**Gallus gallus ENDOD1 (Uncharacterized protein)**

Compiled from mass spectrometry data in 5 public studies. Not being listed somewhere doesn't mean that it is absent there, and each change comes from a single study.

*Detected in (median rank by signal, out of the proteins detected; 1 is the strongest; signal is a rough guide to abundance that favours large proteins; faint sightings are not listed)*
  embryonic fibroblasts  rank 680 of 2300 (1 study)
  brain  rank 1600 of 6300 (1 study)
  bursa of Fabricius (Gallus gallus with Reticuloendotheliosis virus)  rank 2300 of 5600 (1 study)

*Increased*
  day 15 vs day 1 of chondrogenic culture, in chondrogenic micromass cultures from chicken embryonic limb bud chondroprogenitor cells: 4.2-fold (n=3)
  day 6 vs day 1 of chondrogenic culture, in chondrogenic micromass cultures from chicken embryonic limb bud chondroprogenitor cells: 1.6-fold (n=3)

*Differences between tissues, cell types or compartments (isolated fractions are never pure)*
  migrasomes (collagen) vs cell body, in Gallus gallus embryo cells: 1.6-fold higher (n=3)